# Saccharomyces cerevisiae RPS6B (Small ribosomal subunit protein eS6B)

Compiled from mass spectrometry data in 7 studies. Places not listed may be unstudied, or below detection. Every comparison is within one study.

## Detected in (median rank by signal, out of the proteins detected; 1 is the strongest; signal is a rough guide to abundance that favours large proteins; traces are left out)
yeast bread (Triticum aestivum with Saccharomyces cerevisiae) — no. 150 of 1400 (1 study)

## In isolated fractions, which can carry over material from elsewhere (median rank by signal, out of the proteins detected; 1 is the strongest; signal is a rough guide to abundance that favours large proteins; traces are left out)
cultured cells, nucleus — no. 30 of 3400 (1 study)
cultured cells, chromatin — no. 91 of 4600 (1 study)
cultured cells, ribosomes — no. 67 of 1900 (1 study)
cultured cells, vacuolar membrane — no. 180 of 2600 (1 study)

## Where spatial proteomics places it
ribosome — yeast cells

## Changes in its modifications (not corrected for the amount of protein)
S232 phosphorylation (P0CX38): Saccharomyces cerevisiae BY4741 cells; starvation vs exponential growth: quantified only in Exponential (n=2)
S233 phosphorylation (P0CX38): Saccharomyces cerevisiae BY4741 cells; starvation vs exponential growth: 21-fold lower (n=2)